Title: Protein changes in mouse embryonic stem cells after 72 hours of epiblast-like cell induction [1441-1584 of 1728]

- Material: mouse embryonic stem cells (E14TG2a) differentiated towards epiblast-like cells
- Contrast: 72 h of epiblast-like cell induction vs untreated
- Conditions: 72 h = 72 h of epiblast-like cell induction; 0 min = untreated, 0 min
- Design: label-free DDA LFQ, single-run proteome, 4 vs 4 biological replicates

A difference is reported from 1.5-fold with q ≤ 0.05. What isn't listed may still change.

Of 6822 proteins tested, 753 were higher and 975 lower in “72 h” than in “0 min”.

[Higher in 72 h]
- Yrdc Threonylcarbamoyl-AMP synthase [Q3U5F4]: 1.5×, 4/4 agree, q=0.01
- Wdr12 Ribosome biogenesis protein WDR12 [Q9JJA4]: 1.5×, 4/4 agree, q=6e-05
- Arl6 ADP-ribosylation factor-like protein 6 [O88848]: 1.5×, 4/4 agree, q=0.007
- Flii Protein flightless-1 homolog [Q9JJ28]: 1.5×, 4/4 agree, q=0.001
- Rnf25 E3 ubiquitin-protein ligase RNF25 [Q9QZR0]: 1.5×, 4/4 agree, q=0.04
- Pelo Protein pelota homolog [Q80X73]: 1.5×, 4/4 agree, q=0.04
- Dis3l DIS3-like exonuclease 1 [Q8C0S1]: 1.5×, 4/4 agree, q=0.02
- Hdac8 Histone deacetylase 8 [Q8VH37]: 1.5×, 4/4 agree, q=0.04
- Rpap3 RNA polymerase II-associated protein 3 [Q9D706]: 1.5×, 4/4 agree, q=0.0003
- Polr3a DNA-directed RNA polymerase [B2RXC6]: 1.5×, 4/4 agree, q=0.0004
- Lsm14b Protein LSM14 homolog B [Q8CGC4]: 1.5×, 4/4 agree, q=0.01
- Hpdl 4-hydroxyphenylpyruvate dioxygenase-like protein [Q8K248]: 1.5×, 4/4 agree, q=0.02
- Yars2 Tyrosine--tRNA ligase, mitochondrial [Q8BYL4]: 1.5×, 4/4 agree, q=0.001
- Adar Double-stranded RNA-specific adenosine deaminase [Q99MU3]: 1.5×, 4/4 agree, q=0.009
- Rprd1a Regulation of nuclear pre-mRNA domain-containing protein 1A [Q8VDS4]: 1.5×, 4/4 agree, q=0.004
- Yju2 Splicing factor YJU2 [Q9D6J3]: 1.5×, 4/4 agree, q=0.03
- Nubpl Iron-sulfur cluster transfer protein NUBPL [Q9CWD8]: 1.5×, 4/4 agree, q=0.008
- Creb1 Cyclic AMP-responsive element-binding protein 1 [Q01147]: 1.5×, 4/4 agree, q=0.01
- Agpat3 1-acyl-sn-glycerol-3-phosphate acyltransferase gamma [Q9D517]: 1.5×, 4/4 agree, q=0.03
- Fam162a Protein FAM162A [Q9D6U8]: 1.5×, 4/4 agree, q=0.009
- Pold2 DNA polymerase delta subunit 2 [O35654]: 1.5×, 4/4 agree, q=0.0002
- Raph1 Ras association (RalGDS/AF-6) and pleckstrin homology domains 1 [F2Z3U3]: 1.5×, 4/4 agree, q=0.02
- Prmt7 Protein arginine N-methyltransferase 7 [Q922X9]: 1.5×, 4/4 agree, q=0.03
- Glmn Glomulin [Q8BZM1]: 1.5×, 4/4 agree, q=0.006
- Ctbp2 C-terminal-binding protein 2 [P56546]: 1.5×, 4/4 agree, q=1e-05
- Cbl E3 ubiquitin-protein ligase CBL [P22682]: 1.5×, 4/4 agree, q=0.0004
- Ubqln1 Ubiquilin-1 [Q8R317]: 1.5×, 4/4 agree, q=0.0008
- Radil Ras-associating and dilute domain-containing protein [Q69Z89]: 1.5×, 4/4 agree, q=0.04
- Rheb GTP-binding protein Rheb [Q921J2]: 1.5×, 4/4 agree, q=0.03
- Cks1b Cyclin-dependent kinases regulatory subunit 1 [P61025]: 1.5×, 4/4 agree, q=0.05
- Cab39l Calcium-binding protein 39-like [Q9DB16]: 1.5×, 4/4 agree, q=0.04
- Cul7 Cullin-7 [Q8VE73]: 1.5×, 4/4 agree, q=0.01
- Nars1 Asparagine--tRNA ligase, cytoplasmic [Q8BP47]: 1.5×, 4/4 agree, q=0.0004
- Szrd1 SUZ RNA-binding domain-containing [Q6NXN1]: 1.5×, 4/4 agree, q=0.05
- Cad Multifunctional protein CAD [B2RQC6]: 1.5×, 4/4 agree, q=6e-06
- Heatr6 HEAT repeat-containing protein 6 [Q6P1G0]: 1.5×, 4/4 agree, q=0.02
- Me2 NAD-dependent malic enzyme, mitochondrial [Q99KE1]: 1.5×, 4/4 agree, q=0.0002
- Rbpms RNA-binding protein with multiple splicing [Q9WVB0]: 1.5×, 4/4 agree, q=0.002

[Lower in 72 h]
- Aim2 Interferon-inducible protein AIM2 [Q91VJ1]: 1.7×, 4/4 agree, q=0.0002
- Aebp2 Zinc finger protein AEBP2 [Q9Z248]: 1.7×, 4/4 agree, q=0.02
- Snx2 Sorting nexin-2 [Q9CWK8]: 1.7×, 4/4 agree, q=5e-06
- Magt1 Dolichyl-diphosphooligosaccharide--protein glycosyltransferase subunit MAGT1 [Q9CQY5]: 1.7×, 3/3 agree, q=0.03
- Gsr Glutathione reductase, mitochondrial [P47791]: 1.7×, 4/4 agree, q=1e-05
- Stat2 Signal transducer and activator of transcription 2 [Q9WVL2]: 1.7×, 4/4 agree, q=0.009
- Cenpv Centromere protein V [Q9CXS4]: 1.7×, 4/4 agree, q=0.0007
- Epn3 Epsin-3 [Q91W69]: 1.7×, 4/4 agree, q=0.01
- Septin10 Septin-10 [Q8C650]: 1.7×, 4/4 agree, q=0.01
- Rspry1 RING finger and SPRY domain-containing protein 1 [Q8BVR6]: 1.7×, 4/4 agree, q=0.008
- Tmem43 Transmembrane protein 43 [Q9DBS1]: 1.7×, 4/4 agree, q=0.0006
- Sos1 Son of sevenless homolog 1 [Q62245]: 1.7×, 4/4 agree, q=0.005
- Wdr44 WD repeat-containing protein 44 [Q6NVE8]: 1.7×, 4/4 agree, q=0.02
- FRRS1 Ferric-chelate reductase 1 [Q8K385]: 1.7×, 4/4 agree, q=0.02
- Scpep1 Retinoid-inducible serine carboxypeptidase [Q920A5]: 1.7×, 4/4 agree, q=0.0003
- Pwwp3a PWWP domain-containing DNA repair factor 3A [Q6DID5]: 1.7×, 4/4 agree, q=0.01
- Adck1 AarF domain-containing protein kinase 1 [Q9D0L4]: 1.7×, 3/3 agree, q=0.01
- Vps35l VPS35 endosomal protein-sorting factor-like [Q8BWQ6]: 1.7×, 4/4 agree, q=0.0006
- Dnm2 Dynamin-2 [P39054]: 1.7×, 4/4 agree, q=1e-05
- Trip11 Thyroid hormone receptor interactor 11 [E9Q512]: 1.7×, 4/4 agree, q=0.04
- Dhx57 Putative ATP-dependent RNA helicase DHX57 [Q6P5D3]: 1.7×, 3/3 agree, q=0.02
- Myo1e Unconventional myosin-Ie [E9Q634]: 1.7×, 4/4 agree, q=0.0004
- Stx5 Syntaxin-5 [Q8K1E0]: 1.7×, 4/4 agree, q=0.002
- Dnpep Aspartyl aminopeptidase [Q9Z2W0]: 1.7×, 4/4 agree, q=0.0001
- Vps53 Vacuolar protein sorting-associated protein 53 homolog [Q8CCB4]: 1.7×, 4/4 agree, q=0.0004
- Mkrn2 E3 ubiquitin-protein ligase makorin-2 [Q9ERV1]: 1.7×, 4/4 agree, q=0.007
- Nudt3 Diphosphoinositol polyphosphate phosphohydrolase 1 [Q9JI46]: 1.7×, 4/4 agree, q=0.004
- Pus7l Pseudouridylate synthase PUS7L [Q8CE46]: 1.7×, 4/4 agree, q=0.03
- Glud1 Glutamate dehydrogenase 1, mitochondrial [P26443]: 1.7×, 4/4 agree, q=8e-06
- Vps26a Vacuolar protein sorting-associated protein 26A [P40336]: 1.7×, 4/4 agree, q=7e-05
- Eml2 Echinoderm microtubule-associated protein-like 2 [Q7TNG5]: 1.7×, 4/4 agree, q=0.0002
- Snx4 Sorting nexin-4 [Q91YJ2]: 1.7×, 4/4 agree, q=0.03
- Diaph2 Protein diaphanous homolog 2 [O70566]: 1.7×, 4/4 agree, q=0.003
- Hspa13 Heat shock 70 kDa protein 13 [Q8BM72]: 1.7×, 4/4 agree, q=0.02
- Lrba Lipopolysaccharide-responsive and beige-like anchor protein [Q9ESE1]: 1.7×, 4/4 agree, q=0.01
- Pccb Propionyl-CoA carboxylase beta chain, mitochondrial [Q99MN9]: 1.7×, 4/4 agree, q=0.0002
- Bckdha 2-oxoisovalerate dehydrogenase subunit alpha, mitochondrial [P50136]: 1.7×, 4/4 agree, q=4e-05
- Ctsl Procathepsin L [P06797]: 1.7×, 4/4 agree, q=0.001
- Rbm38/Rbm24 RNA-binding protein 38 [Q62176]: 1.7×, 4/4 agree, q=0.001
- Lrch1 Leucine-rich repeat and calponin homology domain-containing protein 1 [P62046]: 1.7×, 3/3 agree, q=0.02
- Arl6ip6 ADP-ribosylation factor-like protein 6-interacting protein 6 [Q8BH07]: 1.7×, 4/4 agree, q=0.05
- Marf1 Meiosis regulator and mRNA stability factor 1 [Q8BJ34]: 1.7×, 4/4 agree, q=0.004
- Cbr4 3-oxoacyl-[acyl-carrier-protein] reductase [Q91VT4]: 1.7×, 4/4 agree, q=0.02
- Rnf17 RING finger protein 17 [Q99MV7]: 1.7×, 4/4 agree, q=0.004
- Cox7a2l Cytochrome c oxidase subunit 7A2-like, mitochondrial [Q61387]: 1.7×, 4/4 agree, q=0.005
- Baz2a Bromodomain adjacent to zinc finger domain protein 2A [Q91YE5]: 1.7×, 4/4 agree, q=7e-05
- Gpatch2 G patch domain-containing protein 2 [Q7TQC7]: 1.7×, 3/3 agree, q=0.03
- Ndrg3 Protein NDRG3 [Q9QYF9]: 1.7×, 4/4 agree, q=0.04
- Alg2 Alpha-1,3/1,6-mannosyltransferase ALG2 [Q9DBE8]: 1.7×, 4/4 agree, q=0.0007
- Gpaa1 GPI-anchor transamidase component GPAA1 [Q9WTK3]: 1.7×, 4/4 agree, q=0.01
- Znf706 Zinc finger protein 706 [Q9D115]: 1.7×, 4/4 agree, q=0.008
- Gpx7 Glutathione peroxidase 7 [Q99LJ6]: 1.7×, 4/4 agree, q=0.0009
- Rnaseh2c Ribonuclease H2 subunit C [Q9CQ18]: 1.7×, 4/4 agree, q=0.0008
- Epha2 Ephrin type-A receptor 2 [Q03145]: 1.7×, 4/4 agree, q=0.004
- Ttc13 Tetratricopeptide repeat domain 13 [E9Q723]: 1.7×, 3/3 agree, q=0.04
- Niban2 Protein Niban 2 [Q8R1F1]: 1.7×, 4/4 agree, q=0.0005
- Stx18 Syntaxin-18 [Q8VDS8]: 1.7×, 4/4 agree, q=0.02
- Gnpda1 Glucosamine-6-phosphate deaminase 1 [O88958]: 1.7×, 4/4 agree, q=0.0001
- Vma12 Vacuolar ATPase assembly protein VMA12 [Q5SYH2]: 1.7×, 3/3 agree, q=0.04
- Snap29 Synaptosomal-associated protein 29 [Q9ERB0]: 1.7×, 4/4 agree, q=0.008
- Osbpl1a Oxysterol-binding protein-related protein 1 [Q91XL9]: 1.7×, 4/4 agree, q=0.0002
- Mfn1 Mitofusin-1 [Q811U4]: 1.7×, 4/4 agree, q=0.0005
- Nemp1 Nuclear envelope integral membrane protein 1 [Q6ZQE4]: 1.7×, 3/3 agree, q=0.03
- Hadha Trifunctional enzyme subunit alpha, mitochondrial [Q8BMS1]: 1.6×, 4/4 agree, q=1e-05
- Sbno1 Protein strawberry notch homolog 1 [Q689Z5]: 1.6×, 4/4 agree, q=4e-05
- Ccdc22 Coiled-coil domain-containing protein 22 [Q9JIG7]: 1.6×, 4/4 agree, q=0.002
- Vps26c Vacuolar protein sorting-associated protein 26C [O35075]: 1.6×, 4/4 agree, q=0.006
- Gmnn Geminin [O88513]: 1.6×, 4/4 agree, q=0.001
- Scoc Short coiled-coil protein [Q78YZ6]: 1.6×, 3/3 agree, q=0.04
- Ezh1 Histone-lysine N-methyltransferase EZH1 [P70351]: 1.6×, 4/4 agree, q=0.02
- Ap1m1 AP-1 complex subunit mu-1 [P35585]: 1.6×, 4/4 agree, q=0.0002
- Cmc1 COX assembly mitochondrial protein homolog [Q9CPZ8]: 1.6×, 4/4 agree, q=0.02
- Itsn2 Intersectin-2 [Q9Z0R6]: 1.6×, 4/4 agree, q=0.02
- Ndufb3 NADH dehydrogenase [ubiquinone] 1 beta subcomplex subunit 3 [Q9CQZ6]: 1.6×, 4/4 agree, q=0.03
- Capns1 Calpain small subunit 1 [O88456]: 1.6×, 4/4 agree, q=0.003
- Rcor1 REST corepressor 1 [Q8CFE3]: 1.6×, 4/4 agree, q=0.01
- Glrx2 Glutaredoxin-2, mitochondrial [Q923X4]: 1.6×, 4/4 agree, q=0.05
- Bckdhb 2-oxoisovalerate dehydrogenase subunit beta, mitochondrial [Q6P3A8]: 1.6×, 4/4 agree, q=0.0003
- Agpat1 1-acyl-sn-glycerol-3-phosphate acyltransferase alpha [O35083]: 1.6×, 4/4 agree, q=0.01
- Abhd12 Lysophosphatidylserine lipase ABHD12 [Q99LR1]: 1.6×, 4/4 agree, q=0.001
- Pcyt1a Choline-phosphate cytidylyltransferase A [P49586]: 1.6×, 4/4 agree, q=0.006
- Mpdu1 Mannose-P-dolichol utilization defect 1 protein [Q9R0Q9]: 1.6×, 4/4 agree, q=0.005
- Mical1 [F-actin]-monooxygenase MICAL1 [Q8VDP3]: 1.6×, 4/4 agree, q=0.0001
- Top3a DNA topoisomerase 3-alpha [O70157]: 1.6×, 4/4 agree, q=0.01
- Gamt Guanidinoacetate N-methyltransferase [O35969]: 1.6×, 4/4 agree, q=0.02
- Myo1b Unconventional myosin-Ib [P46735]: 1.6×, 4/4 agree, q=0.0003
- Aplf Aprataxin and PNK-like factor [Q9D842]: 1.6×, 4/4 agree, q=0.02
- Qtrt1 Queuine tRNA-ribosyltransferase catalytic subunit 1 [Q9JMA2]: 1.6×, 4/4 agree, q=0.002
- Bard1 BRCA1-associated RING domain protein 1 [O70445]: 1.6×, 4/4 agree, q=0.01
- Msh6 DNA mismatch repair protein Msh6 [P54276]: 1.6×, 4/4 agree, q=5e-06
- Ctf1 Cardiotrophin-1 [Q60753]: 1.6×, 3/3 agree, q=0.02
- Spr Sepiapterin reductase [Q64105]: 1.6×, 4/4 agree, q=5e-05
- Pip4k2c Phosphatidylinositol 5-phosphate 4-kinase type-2 gamma [Q91XU3]: 1.6×, 4/4 agree, q=0.001
- Tkfc Triokinase/FMN cyclase [Q8VC30]: 1.6×, 4/4 agree, q=0.002
- Zbtb34 Zinc finger and BTB domain containing 34 [A2ATY4]: 1.6×, 4/4 agree, q=0.03
- Hmgcl Hydroxymethylglutaryl-CoA lyase, mitochondrial [P38060]: 1.6×, 4/4 agree, q=0.0006
- Sipa1l2 Signal-induced proliferation-associated 1-like protein 2 [Q80TE4]: 1.6×, 4/4 agree, q=0.01
- Vwa8 von Willebrand factor A domain-containing protein 8 [Q8CC88]: 1.6×, 4/4 agree, q=0.004
- Nsmce3 Non-structural maintenance of chromosomes element 3 homolog [Q9CPR8]: 1.6×, 4/4 agree, q=0.0009
- Aldh2 Aldehyde dehydrogenase, mitochondrial [P47738]: 1.6×, 4/4 agree, q=7e-06
- Wdr76 WD repeat-containing protein 76 [A6PWY4]: 1.6×, 4/4 agree, q=0.0006
- Tmsb10 Thymosin beta-10 [Q6ZWY8]: 1.6×, 4/4 agree, q=0.0007
- Tmem201 Transmembrane protein 201 [A2A8U2]: 1.6×, 4/4 agree, q=0.02
- Sfmbt1 Scm-like with four MBT domains protein 1 [Q9JMD1]: 1.6×, 4/4 agree, q=0.02
- Aldh4a1 Delta-1-pyrroline-5-carboxylate dehydrogenase, mitochondrial [Q8CHT0]: 1.6×, 4/4 agree, q=0.0002
- Ccs Copper chaperone for superoxide dismutase [Q9WU84]: 1.6×, 4/4 agree, q=0.0005